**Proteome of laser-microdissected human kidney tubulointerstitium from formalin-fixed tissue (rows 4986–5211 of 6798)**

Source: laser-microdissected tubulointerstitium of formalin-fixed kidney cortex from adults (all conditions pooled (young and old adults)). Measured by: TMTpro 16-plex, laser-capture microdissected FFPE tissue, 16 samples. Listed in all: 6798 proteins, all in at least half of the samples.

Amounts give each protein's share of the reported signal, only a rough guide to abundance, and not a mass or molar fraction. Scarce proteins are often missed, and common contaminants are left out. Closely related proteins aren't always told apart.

4986. LRCH3 – DISP complex protein LRCH3: 19 ppm
4987. MYH7 – Myosin-7: 19 ppm
4988. MTARC1 – Mitochondrial amidoxime-reducing component 1: 19 ppm
4989. TRMT5 – tRNA (guanine(37)-N(1))-methyltransferase: 19 ppm
4990. RIMOC1 – RAB7A-interacting MON1-CCZ1 complex subunit 1: 19 ppm
4991. FGL1 – Fibrinogen-like protein 1: 19 ppm
4992. DTWD2 – tRNA-uridine aminocarboxypropyltransferase 2: 19 ppm
4993. CHCHD10 – Coiled-coil-helix-coiled-coil-helix domain-containing protein 10, mitochondrial: 19 ppm
4994. KCTD18 – BTB/POZ domain-containing protein KCTD18: 19 ppm
4995. CNTRL – Centriolin: 19 ppm
4996. PPIE – Peptidyl-prolyl cis-trans isomerase E: 19 ppm
4997. DICER1 – Endoribonuclease Dicer: 19 ppm
4998. IGLV7-46/IGLV7-43 – Immunoglobulin lambda variable 7-46: 19 ppm
4999. CD36 – Platelet glycoprotein 4: 19 ppm
5000. RRP15 – RRP15-like protein: 19 ppm
5001. CA3 – Carbonic anhydrase 3: 19 ppm
5002. RXRB – Retinoic acid receptor RXR-beta: 19 ppm
5003. RFC2 – Replication factor C subunit 2: 19 ppm
5004. MAP4K5 – Mitogen-activated protein kinase kinase kinase kinase 5: 19 ppm
5005. SPAG7 – Sperm-associated antigen 7: 19 ppm
5006. GFRA1 – GDNF family receptor alpha-1: 19 ppm
5007. NKRF – NF-kappa-B-repressing factor: 19 ppm
5008. RBFA – Putative ribosome-binding factor A, mitochondrial: 19 ppm
5009. ATRX – Transcriptional regulator ATRX: 19 ppm
5010. CXCL12 – Stromal cell-derived factor 1: 19 ppm
5011. COMMD2 – COMM domain-containing protein 2: 19 ppm
5012. SHROOM4 – Protein Shroom4: 19 ppm
5013. CDK4 – Cyclin-dependent kinase 4: 19 ppm
5014. LZTS2 – Leucine zipper putative tumor suppressor 2: 19 ppm
5015. ADAP1 – Arf-GAP with dual PH domain-containing protein 1: 19 ppm
5016. TBL3 – Transducin beta-like protein 3: 19 ppm
5017. IGHV3-7/IGHV3-21/IGHV3-48/… – Immunoglobulin heavy variable 3-7: 19 ppm
5018. PPP1R14B – Protein phosphatase 1 regulatory subunit 14B: 19 ppm
5019. DMAC2 – Distal membrane-arm assembly complex protein 2: 19 ppm
5020. CDK7 – Cyclin-dependent kinase 7: 19 ppm
5021. GTF2H2C/GTF2H2 – General transcription factor IIH subunit 2-like protein: 19 ppm
5022. RANBP6 – Ran-binding protein 6: 19 ppm
5023. DYRK1A/DYRK1B – Dual specificity tyrosine-phosphorylation-regulated kinase 1A: 19 ppm
5024. CTDSP1 – Carboxy-terminal domain RNA polymerase II polypeptide A small phosphatase 1: 19 ppm
5025. WDR26 – WD repeat-containing protein 26: 19 ppm
5026. MOB3A – MOB kinase activator 3A: 19 ppm
5027. CALCOCO2 – Calcium-binding and coiled-coil domain-containing protein 2: 19 ppm
5028. ANKRD17 – Ankyrin repeat domain-containing protein 17: 19 ppm
5029. CDKN1B – Cyclin-dependent kinase inhibitor 1B: 19 ppm
5030. TPRG1L – Tumor protein p63-regulated gene 1-like protein: 19 ppm
5031. SLC25A15 – Mitochondrial ornithine transporter 1: 19 ppm
5032. EDEM2 – ER degradation-enhancing alpha-mannosidase-like protein 2: 19 ppm
5033. ARG1 – Arginase-1: 19 ppm
5034. SEC11C – Signal peptidase complex catalytic subunit SEC11C: 19 ppm
5035. GP2 – Pancreatic secretory granule membrane major glycoprotein GP2: 19 ppm
5036. DLGAP4 – Disks large-associated protein 4: 19 ppm
5037. DSC2 – Desmocollin-2: 19 ppm
5038. HYAL1 – Hyaluronidase-1: 19 ppm
5039. ALS2 – Alsin: 19 ppm
5040. CRYBB3 – Beta-crystallin B3: 19 ppm
5041. CFP – Properdin: 18 ppm
5042. CMPK2 – UMP-CMP kinase 2, mitochondrial: 18 ppm
5043. GOLPH3L – Golgi phosphoprotein 3-like: 18 ppm
5044. DPP8 – Dipeptidyl peptidase 8: 18 ppm
5045. PTDSS2 – Phosphatidylserine synthase 2: 18 ppm
5046. GTF2A1 – Transcription initiation factor IIA subunit 1: 18 ppm
5047. DNASE1L3 – Deoxyribonuclease gamma: 18 ppm
5048. MRPS14 – Small ribosomal subunit protein uS14m: 18 ppm
5049. ARHGAP45 – Rho GTPase-activating protein 45: 18 ppm
5050. SULT1B1 – Sulfotransferase 1B1: 18 ppm
5051. DNAJC6 – Auxilin: 18 ppm
5052. MYOM1 – Myomesin-1: 18 ppm
5053. EVA1B – Protein eva-1 homolog B: 18 ppm
5054. RAB27A – Ras-related protein Rab-27A: 18 ppm
5055. CYB5R2 – NADH-cytochrome b5 reductase 2: 18 ppm
5056. HEATR3 – HEAT repeat-containing protein 3: 18 ppm
5057. TIA1 – Cytotoxic granule associated RNA binding protein TIA1: 18 ppm
5058. PLLP – Plasmolipin: 18 ppm
5059. SLC25A16 – Solute carrier family 25 member 16: 18 ppm
5060. CYP27B1 – 25-hydroxyvitamin D-1 alpha hydroxylase, mitochondrial: 18 ppm
5061. HMGB3 – High mobility group protein B3: 18 ppm
5062. VPS41 – Vacuolar protein sorting-associated protein 41 homolog: 18 ppm
5063. SETD7 – Histone-lysine N-methyltransferase SETD7: 18 ppm
5064. TEX2 – Testis-expressed protein 2: 18 ppm
5065. PUSL1 – tRNA pseudouridine synthase-like 1: 18 ppm
5066. RBX1 – E3 ubiquitin-protein ligase RBX1: 18 ppm
5067. NCDN – Neurochondrin: 18 ppm
5068. COX7C – Cytochrome c oxidase subunit 7C, mitochondrial: 18 ppm
5069. GAB1 – GRB2-associated-binding protein 1: 18 ppm
5070. FYTTD1 – UAP56-interacting factor: 18 ppm
5071. TOR1A – Torsin-1A: 18 ppm
5072. UBE4B – Ubiquitin conjugation factor E4 B: 18 ppm
5073. TSC22D3 – TSC22 domain family protein 3: 18 ppm
5074. MRGPRF – Mas-related G-protein coupled receptor member F: 18 ppm
5075. MRPL54 – Large ribosomal subunit protein mL54: 18 ppm
5076. PEX16 – Peroxisomal membrane protein PEX16: 18 ppm
5077. ADPGK – ADP-dependent glucokinase: 18 ppm
5078. JPT1 – Jupiter microtubule associated homolog 1: 18 ppm
5079. HSPA14 – Heat shock 70 kDa protein 14: 18 ppm
5080. WDR35 – WD repeat-containing protein 35: 18 ppm
5081. CDC42EP1 – Cdc42 effector protein 1: 18 ppm
5082. CAPN7 – Calpain-7: 18 ppm
5083. CYP4V2 – Cytochrome P450 4V2: 18 ppm
5084. SAMD4B – Protein Smaug homolog 2: 18 ppm
5085. SMNDC1 – Survival of motor neuron-related-splicing factor 30: 18 ppm
5086. IGLV3-10 – Immunoglobulin lambda variable 3-10: 18 ppm
5087. POM121C/POM121/POMZP3 – Nuclear envelope pore membrane protein POM 121C: 18 ppm
5088. ACYP1 – Acylphosphatase-1: 18 ppm
5089. LMBRD1 – Lysosomal cobalamin transport escort protein LMBD1: 18 ppm
5090. NOB1 – RNA-binding protein NOB1: 18 ppm
5091. GNB4 – Guanine nucleotide-binding protein subunit beta-4: 18 ppm
5092. DIP2A – Disco-interacting protein 2 homolog A: 18 ppm
5093. OTUD7B – OTU domain-containing protein 7B: 18 ppm
5094. NUP43 – Nucleoporin Nup43: 18 ppm
5095. BST1 – ADP-ribosyl cyclase/cyclic ADP-ribose hydrolase 2: 18 ppm
5096. CEPT1 – Choline/ethanolaminephosphotransferase 1: 18 ppm
5097. MRPL51 – Large ribosomal subunit protein mL51: 18 ppm
5098. PDE2A – cGMP-dependent 3',5'-cyclic phosphodiesterase: 18 ppm
5099. USP6NL – USP6 N-terminal-like protein: 18 ppm
5100. AGR2/AGR3 – Anterior gradient protein 2 homolog: 18 ppm
5101. REEP3 – Receptor expression-enhancing protein 3: 18 ppm
5102. STX17 – Syntaxin-17: 18 ppm
5103. OSTC – Oligosaccharyltransferase complex subunit OSTC: 18 ppm
5104. ZSWIM8 – Zinc finger SWIM domain-containing protein 8: 18 ppm
5105. ALG14 – UDP-N-acetylglucosamine transferase subunit ALG14: 18 ppm
5106. DERL1 – Derlin-1: 18 ppm
5107. CDS1 – Phosphatidate cytidylyltransferase 1: 18 ppm
5108. EHBP1L1 – EH domain-binding protein 1-like protein 1: 18 ppm
5109. MNAT1 – CDK-activating kinase assembly factor MAT1: 18 ppm
5110. FNTB – Protein farnesyltransferase subunit beta: 18 ppm
5111. CLDN2 – Claudin-2: 18 ppm
5112. SYVN1 – E3 ubiquitin-protein ligase synoviolin: 18 ppm
5113. NME6 – Nucleoside diphosphate kinase 6: 18 ppm
5114. KIFBP – KIF-binding protein: 18 ppm
5115. WDR54 – WD repeat-containing protein 54: 18 ppm
5116. SGK2 – Serine/threonine-protein kinase Sgk2: 18 ppm
5117. PARVB – Beta-parvin: 18 ppm
5118. CPA3 – Mast cell carboxypeptidase A: 18 ppm
5119. SULT1A3/SULT1A4 – Sulfotransferase 1A3: 17 ppm
5120. RPL29 – Large ribosomal subunit protein eL29: 17 ppm
5121. MYOC – Myocilin: 17 ppm
5122. ALG13 – UDP-N-acetylglucosamine transferase subunit ALG13: 17 ppm
5123. MAP4K3 – Mitogen-activated protein kinase kinase kinase kinase 3: 17 ppm
5124. B2M – Beta-2-microglobulin: 17 ppm
5125. CHM – Rab proteins geranylgeranyltransferase component A 1: 17 ppm
5126. IGFBP4 – Insulin-like growth factor-binding protein 4: 17 ppm
5127. PPP1R13L – RelA-associated inhibitor: 17 ppm
5128. NKIRAS2 – NF-kappa-B inhibitor-interacting Ras-like protein 2: 17 ppm
5129. FPGT – Fucose-1-phosphate guanylyltransferase: 17 ppm
5130. FBXO4 – F-box only protein 4: 17 ppm
5131. DEFA3/DEFA1 – Neutrophil defensin 3: 17 ppm
5132. FAM185A – Protein FAM185A: 17 ppm
5133. DNLZ – DNL-type zinc finger protein: 17 ppm
5134. SEPTIN5 – Septin-5: 17 ppm
5135. SDC2 – Syndecan-2: 17 ppm
5136. ATF1 – Cyclic AMP-dependent transcription factor ATF-1: 17 ppm
5137. MINDY3 – Ubiquitin carboxyl-terminal hydrolase MINDY-3: 17 ppm
5138. GLCE – D-glucuronyl C5-epimerase: 17 ppm
5139. FNBP1 – Formin-binding protein 1: 17 ppm
5140. KAT7 – Histone acetyltransferase KAT7: 17 ppm
5141. KRI1 – Protein KRI1 homolog: 17 ppm
5142. SLC12A4 – Solute carrier family 12 member 4: 17 ppm
5143. ARHGEF40 – Rho guanine nucleotide exchange factor 40: 17 ppm
5144. MAD1L1 – Mitotic spindle assembly checkpoint protein MAD1: 17 ppm
5145. FCN2 – Ficolin-2: 17 ppm
5146. COL5A3 – Collagen alpha-3(V) chain: 17 ppm
5147. RPAP3 – RNA polymerase II-associated protein 3: 17 ppm
5148. HOPX – Homeodomain-only protein: 17 ppm
5149. GGA3 – ADP-ribosylation factor-binding protein GGA3: 17 ppm
5150. TTC21B – Tetratricopeptide repeat protein 21B: 17 ppm
5151. RUFY3 – Protein RUFY3: 17 ppm
5152. ATG2B – Autophagy-related protein 2 homolog B: 17 ppm
5153. EIF4ENIF1 – Eukaryotic translation initiation factor 4E transporter: 17 ppm
5154. DDX31 – ATP-dependent DNA helicase DDX31: 17 ppm
5155. YBX3 – Y-box-binding protein 3: 17 ppm
5156. CD93 – Complement component C1q receptor: 17 ppm
5157. BAIAP2L2 – BAR/IMD domain-containing adapter protein 2-like 2: 17 ppm
5158. CHMP3 – Charged multivesicular body protein 3: 17 ppm
5159. PMM1 – Phosphomannomutase 1: 17 ppm
5160. JUND – Transcription factor JunD: 17 ppm
5161. MKRN2 – E3 ubiquitin-protein ligase makorin-2: 17 ppm
5162. RBMXL1 – RNA binding motif protein, X-linked-like-1: 17 ppm
5163. PTDSS1 – Phosphatidylserine synthase 1: 17 ppm
5164. EVI5L – EVI5-like protein: 17 ppm
5165. HPF1 – Histone PARylation factor 1: 17 ppm
5166. H1-3 – Histone H1.3: 17 ppm
5167. CCDC102A – Coiled-coil domain-containing protein 102A: 17 ppm
5168. MTRR – Methionine synthase reductase: 17 ppm
5169. ABLIM3 – Actin-binding LIM protein 3: 17 ppm
5170. LARP4 – La-related protein 4: 17 ppm
5171. RRP1B – Ribosomal RNA processing protein 1 homolog B: 17 ppm
5172. DPY30 – Protein dpy-30 homolog: 17 ppm
5173. PHF1 – PHD finger protein 1: 17 ppm
5174. THOC5 – THO complex subunit 5: 17 ppm
5175. INTS11 – Integrator complex subunit 11: 17 ppm
5176. MRPL27 – Large ribosomal subunit protein bL27m: 17 ppm
5177. MAPK8 – Mitogen-activated protein kinase 8: 17 ppm
5178. MPHOSPH8 – M-phase phosphoprotein 8: 17 ppm
5179. VTI1A – Vesicle transport through interaction with t-SNAREs homolog 1A: 17 ppm
5180. DNAJC5 – DnaJ homolog subfamily C member 5: 17 ppm
5181. METTL15 – 12S rRNA N(4)-cytidine methyltransferase METTL15: 17 ppm
5182. MIEF1 – Mitochondrial dynamics protein MIEF1: 17 ppm
5183. EXOSC1 – Exosome complex component CSL4: 17 ppm
5184. MAN1B1 – Endoplasmic reticulum mannosyl-oligosaccharide 1,2-alpha-mannosidase: 17 ppm
5185. NDC1 – Nucleoporin NDC1: 17 ppm
5186. DENND11 – DENN domain-containing protein 11: 17 ppm
5187. PRKRIP1 – PRKR-interacting protein 1: 17 ppm
5188. CDKN2AIPNL – CDKN2AIP N-terminal-like protein: 17 ppm
5189. HACD2 – Very-long-chain (3R)-3-hydroxyacyl-CoA dehydratase 2: 17 ppm
5190. NUDCD1 – NudC domain-containing protein 1: 17 ppm
5191. BRAT1 – Integrator complex assembly factor BRAT1: 16 ppm
5192. B3GAT3 – Galactosylgalactosylxylosylprotein 3-beta-glucuronosyltransferase 3: 16 ppm
5193. TMUB1 – Transmembrane and ubiquitin-like domain-containing protein 1: 16 ppm
5194. TPCN2 – Two pore channel protein 2: 16 ppm
5195. TAF10 – Transcription initiation factor TFIID subunit 10: 16 ppm
5196. RGS10 – Regulator of G-protein signaling 10: 16 ppm
5197. MRPS12 – Small ribosomal subunit protein uS12m: 16 ppm
5198. RSRC2 – Arginine/serine-rich coiled-coil protein 2: 16 ppm
5199. DMAP1 – DNA methyltransferase 1-associated protein 1: 16 ppm
5200. TIMM22 – Mitochondrial import inner membrane translocase subunit Tim22: 16 ppm
5201. PRSS23 – Serine protease 23: 16 ppm
5202. NT5C3B – 7-methylguanosine phosphate-specific 5'-nucleotidase: 16 ppm
5203. OTUD6B – Deubiquitinase OTUD6B: 16 ppm
5204. AFG2B – ATPase family gene 2 protein homolog B: 16 ppm
5205. DENND2D – DENN domain-containing protein 2D: 16 ppm
5206. SNRPE – Small nuclear ribonucleoprotein E: 16 ppm
5207. FGF1 – Fibroblast growth factor 1: 16 ppm
5208. OSGEPL1 – tRNA N6-adenosine threonylcarbamoyltransferase, mitochondrial: 16 ppm
5209. ERGIC3 – Endoplasmic reticulum-Golgi intermediate compartment protein 3: 16 ppm
5210. TAF6 – Transcription initiation factor TFIID subunit 6: 16 ppm
5211. PIN4 – Peptidyl-prolyl cis-trans isomerase NIMA-interacting 4: 16 ppm